ARL5B (ADP-ribosylation factor-like protein 5B) in Homo sapiens [Q96KC2]

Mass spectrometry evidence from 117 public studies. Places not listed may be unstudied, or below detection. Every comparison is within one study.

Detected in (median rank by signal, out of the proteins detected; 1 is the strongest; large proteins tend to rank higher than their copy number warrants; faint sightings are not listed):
  AGS cells	no. 1300 of 5300 (3 studies, 1000 to 4600)
  MFM223 and MDA-MB-231 cells	no. 1900 of 6900 (1 study)
  induced hepatocytes	no. 1900 of 5900 (1 study)
  neural stem cells	no. 2900 of 8400 (2 studies, 1300 to 4400)
  SK-BR-3 cells	no. 2300 of 5600 (1 study)
  BT-474 cells	no. 2800 of 7700 (2 studies, 1800 to 3900)
  MDA-MB-231-LM2 cells	no. 2500 of 5600 (1 study)
  Huh7 cells (Homo sapiens with Severe acute respiratory syndrome coronavirus 2)	no. 3200 of 7600 (1 study)
  iPSC-derived cardiac cells	no. 3100 of 6800 (1 study)
  SUM159PT cells	no. 2800 of 5600 (1 study)
  293T cells	no. 3500 of 7600 (1 study)
  293T cells (Homo sapiens with Severe acute respiratory syndrome coronavirus 2)	no. 3500 of 7600 (1 study)
  Caco-2 cells (Homo sapiens with Severe acute respiratory syndrome coronavirus 2)	no. 3600 of 7400 (1 study)
  MDA-MB-468 cells	no. 3200 of 5600 (1 study)
  lymphoma cell lines	no. 4100 of 9100 (1 study)
  T47D cells	no. 3200 of 5600 (1 study)
  SW1463 cells	no. 4100 of 8600 (1 study)
  HCT-15 cells	no. 3300 of 5400 (1 study)
  embryoid bodies	no. 4400 of 9500 (1 study)
  Huh7 cells (Homo sapiens with SARS coronavirus)	no. 3600 of 6500 (1 study)
  iPSC-derived neurons	no. 3800 of 6900 (3 studies, 3400 to 5200)
  induced pluripotent stem cells	no. 4100 of 7800 (5 studies, 2600 to 4300)
  MDA-MB-231 cells	no. 4500 of 9400 (3 studies, 2400 to 6400)
  KM12SM cells	no. 3800 of 6700 (1 study)
  SW480 cells	no. 4100 of 7700 (4 studies, 3100 to 5700)
  K562 cells	no. 4100 of 7700 (3 studies, 3900 to 4900)
  Huh7 cells	no. 4100 of 7600 (5 studies, 3200 to 6500)
  KM12C cells	no. 3900 of 6800 (1 study)
  Calu-3 cells	no. 4200 of 7400 (1 study)
  Calu-3 cells (Homo sapiens with Severe acute respiratory syndrome coronavirus 2)	no. 4200 of 7400 (1 study)
  articular chondrocytes	no. 4200 of 7200 (1 study)
  HepG2 cells	no. 4400 of 8200 (7 studies, 1900 to 5500)
  T-ALL cells	no. 4200 of 7500 (1 study)
  Caco-2 cells	no. 4200 of 7100 (2 studies, 3600 to 4700)
  ovarian tumor	no. 4700 of 8900 (1 study)
  HAP1 cells	no. 4200 of 7100 (4 studies, 4100 to 5000)
  SW620 cells	no. 4100 of 6700 (2 studies, 3700 to 4500)
  induced neurons	no. 4400 of 7600 (1 study)
  MCF10A cells	no. 4300 of 7200 (3 studies, 3000 to 4900)
  Jurkat cells	no. 4500 of 7500 (3 studies, 4400 to 5200)
  MCF7 cells	no. 4800 of 8700 (2 studies, 4300 to 5300)
  HT-29 cells	no. 5000 of 9100 (3 studies, 4700 to 6300)
  colon organoids	no. 4500 of 7500 (1 study)
  SK-N-BE(2) cells	no. 4600 of 7600 (1 study)
  HFFF2 cells (Homo sapiens with Human betaherpesvirus 5)	no. 4400 of 6800 (1 study)
  iPSC-derived cardiomyocytes	no. 4900 of 8600 (2 studies, 4100 to 5800)
  LS174T cells	no. 4200 of 6000 (1 study)
  transplanted colon organoids	no. 4500 of 6700 (1 study)
  colon goblet cells	no. 4500 of 6800 (1 study)
  HCT116 cells	no. 4700 of 7300 (4 studies, 3200 to 6900)
  MIA PaCa-2 cells	no. 5100 of 8600 (1 study)
  DLD-1 cells	no. 5400 of 9300 (2 studies, 5000 to 5700)
  HEK293T cells	no. 4800 of 7500 (6 studies, 2900 to 5700)
  embryonic stem cells	no. 5100 of 8300 (2 studies, 4600 to 5600)
  HEK293 cells	no. 5000 of 7700 (8 studies, middle half 4900 to 5100)
  A549 cells	no. 5600 of 9300 (3 studies, 4900 to 5900)
  iPSC-derived dopaminergic neurons	no. 5400 of 8800 (1 study)
  U2OS cells	no. 5600 of 9300 (2 studies, 5500 to 5700)
  LM2 cells	no. 5000 of 7400 (1 study)
  trophectoderm-like cells	no. 5500 of 8600 (1 study)
  PANC-1 cells	no. 5600 of 8600 (1 study)
  OPM-2 cells	no. 5400 of 8100 (1 study)
  A431 cells	no. 5400 of 7900 (1 study)
  LS1034 cells	no. 5500 of 7900 (1 study)
  SH-SY5Y cells	no. 6000 of 9400 (5 studies, 3600 to 6300)
  A375 cells	no. 5900 of 9000 (1 study)
  LP-1 cells	no. 5700 of 8100 (1 study)
  HEK293 Flp-In cells	no. 5900 of 8400 (1 study)
  colorectal tumor	no. 6900 of 10000 (1 study)

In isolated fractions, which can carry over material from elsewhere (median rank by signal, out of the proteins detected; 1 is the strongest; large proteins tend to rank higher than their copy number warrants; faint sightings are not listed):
  A549 cells, late endosomes (Homo sapiens with Influenza A virus)	no. 1100 of 7200 (1 study)
  A549 cells, early endosomes (Homo sapiens with Influenza A virus)	no. 1300 of 7400 (1 study)

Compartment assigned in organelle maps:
  Golgi apparatus, including endosome and lysosome	HCC827 cells
  golgi apparatus	HEK293 cells

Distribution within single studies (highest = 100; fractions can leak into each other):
  thyroid cancer cells 100, kidney cancer cell lines 64, biliary tract cancer cell lines 63, liver cancer cell lines 59, down to pleura cancer cell lines 33
  HCC1187 cells 100, HCC70 cells 67, BT-549 cells 64, HCC1954 cells 59, down to HCC1569 cells 43
  fractions of neural stem cells: cytosol 100, whole 88, nucleus 33

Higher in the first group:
  human A549 cells; influenza A virus infection (18 h) vs mock: 2.2-fold (n=3)
  human A549 lung epithelial cells carrying an ISG15-promoter Renilla reporter (AIR cells); IFN-beta deltaS13 10x vs mock: 2.1-fold (n=3)
  human Caco-2 cells; TNFa-mix vs untreated: 2.3-fold (n=6)
  human EW-1 Ewing sarcoma cells with doxycycline-inducible EWSR1-FLI1 shRNA; doxycycline-induced EWSR1-FLI1 knockdown vs untreated: 1.6-fold (n=3)
  human HT-1080 fibrosarcoma cells; elesclomol with CuCl2 vs vehicle (DMSO): 1.9-fold (n=3)
  human HT-1080 fibrosarcoma cells; RSL3 vs vehicle (DMSO): 1.5-fold (n=3)
  human Huh7.5 hepatoma cells transduced with lentivirus; dengue virus 2 infection vs mock, in empty-vector control cells: quantified only in control DENV (n=5)
  induced hepatocytes differentiated from human iPSCs in culture vs human induced pluripotent stem cells; induced hepatocytes vs iPSCs, both control: 1.7-fold (n=5)
  human iPSC-derived macrophages (KOLF2 line) differentiated in culture; LPS (24 h) vs unstimulated: 2.1-fold (n=3)
  human Ff-I01 iPSCs differentiated into hepatocyte-like cells in 2D culture; day 17 of differentiation vs day 0 iPSCs: 1.9-fold (n=2)
  human Ff-I01 iPSCs differentiated into hepatocyte-like cells in 2D culture; day 21 of differentiation vs day 0 iPSCs: 1.8-fold (n=3)
  lysosomes isolated by Lyso-IP from human K562 CRISPRi cells (total lysosomal extract); ATP6V1E1 knockdown vs non-targeting control: 1.4-fold (n=3)
  human K562 chronic myeloid leukemia cells and their imatinib-resistant derivative ImR; imatinib-resistant ImR vs parental K562, both drug-free: 1.7-fold (n=4)
  human MCF-7 breast cancer cells; FGF4 (24 h) vs control: quantified only in FGF4 24 h (n=3)
  human SK-N-BE2 neuroblastoma cells expressing Cas9; MPP8 knockout vs non-targeting control: quantified only in MPP8 knockout (n=3)
  human SW1222 colorectal cancer cells; hypoxia vs normoxia, both at pH 6.4: 3.4-fold (n=3)
  human SW1222 colorectal cancer cells; acidic pH 6.4 vs pH 7.4, both in hypoxia: 2.4-fold (n=3)
  PMA-differentiated human THP-1 macrophages; heat-inactivated MVA (12 h) vs mock-infected (12 h): 1.8-fold (n=2)
  human TOV-112D ovarian cancer cells treated with transfection reagent; tRNALeu(TAA) transfection vs no tRNA, both with 100 nM camptothecin: 2-fold (n=3)

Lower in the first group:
  human HCC827 lung adenocarcinoma cells; gefitinib-resistant HCC827/GR vs parental HCC827: quantified only in HCC827 parental (n=3)
  human HCT-116 colon cancer cells; CB039 (24 h) vs DMSO: 1.7-fold (n=4)
  human HEK293 cells; BI03058451 (1 µM, 24 h) vs DMSO: 1.6-fold (n=3)
  human HEK293 cells; cycloheximide (100 µg/ml, 24 h) vs DMSO: 1.6-fold (n=3)
  human HEK293 cells; CC-885 (1 µM, 24 h) vs DMSO: 1.6-fold (n=3)
  human HEK293T cells; chronic heat stress 39 °C for 1 day vs 37 °C, wild type: 1.5-fold (n=3)
  H9 human embryonic stem cells differentiating into induced neurons by NGN2 induction; day 12 vs day 0 of neuronal differentiation: 1.3-fold (n=2)
  human LX2 hepatic stellate cells; 25% cell-free amniotic fluid vs none, both with TGFb: 1.9-fold (n=3)
  human MCF7 breast cancer cells; long-term estrogen-deprived (LTED) vs parental, both serum-starved and unstimulated: quantified only in parental 0 min (n=3)
  human MCF7 breast cancer cells; long-term estrogen-deprived (LTED) cells in their own estrogen-free medium vs parental cells in normal medium: quantified only in parental (n=3)
  membrane protein fraction (Triton X-114 detergent phase) of human SHEP21N neuroblastoma cells; 50 nM IMP1088 for 18 h vs DMSO: 1.6-fold (n=3)
  human UM-Chor1 chordoma cells expressing Cas9; TBXT-inhibiting DARPin D4 vs control DARPin E3_5, both with IGFBP3 knockout: 1.7-fold (n=3)

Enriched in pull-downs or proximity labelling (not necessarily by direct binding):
  anti-FLAG pull-downs from human HaCaT keratinocytes expressing FLAG-tagged dengue virus envelope protein; wild-type envelope pull-down vs control pull-down: 6.8-fold (n=3)
  anti-FLAG pull-downs from human HaCaT keratinocytes expressing FLAG-tagged dengue virus envelope protein; E273T envelope pull-down vs control pull-down: 8.4-fold (n=3)
  Strep-Tactin pull-downs from human HEK293 cells with doxycycline-induced tagged protein expression; SLC12A6 pull-down vs GFP-SH control pull-down: 11-fold (n=2)
  NeutrAvidin pull-downs of biotinylated proteins from human HEK293T cells expressing mitochondria-targeted BioID2 fusions; active ARL5A (Q70L) bait vs BioID2 alone: 7.5-fold (n=3)
  NeutrAvidin pull-downs of biotinylated proteins from human HEK293T cells expressing mitochondria-targeted BioID2 fusions; inactive ARL5A (T30N) bait vs BioID2 alone: 27-fold (n=3)
  NeutrAvidin pull-downs of biotinylated proteins from human HEK293T cells expressing mitochondria-targeted BioID2 fusions; active ARL5B (Q70L) bait vs BioID2 alone: 7800-fold (n=3)
  anti-FLAG pull-downs from human Huh7 cells expressing FLAG-tagged dengue virus envelope protein; wild-type envelope pull-down vs control pull-down: 9.3-fold (n=3)
  anti-FLAG pull-downs from human Huh7 cells expressing FLAG-tagged dengue virus envelope protein; E273T envelope pull-down vs control pull-down: 11-fold (n=3)

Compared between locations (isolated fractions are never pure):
  human neural stem cells; nucleus vs whole cell input: 2.3-fold lower (n=4)
  human neural stem cells; nucleus vs cytosol: 2.9-fold lower (n=4)